top2, DNA topoisomerase 2, Schizosaccharomyces pombe

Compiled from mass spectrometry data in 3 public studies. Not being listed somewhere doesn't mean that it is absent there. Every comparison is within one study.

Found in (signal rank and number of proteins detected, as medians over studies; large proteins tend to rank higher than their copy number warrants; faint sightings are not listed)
- cultured cells: no. 1200 of 3000 (2 studies)

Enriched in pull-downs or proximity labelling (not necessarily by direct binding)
- GFP-CENP-A (Cnp1) pull-down vs untagged control [anti-GFP pull-downs of MNase-solubilized chromatin from fission yeast cells]: 300x (n=4)
- Hap2-GFP pull-down vs untagged control [anti-GFP pull-downs from fission yeast cells]: 46x (n=3)
- Ino80-3HA pull-down vs untagged control [anti-HA pull-downs from fission yeast cells]: 200x (n=3)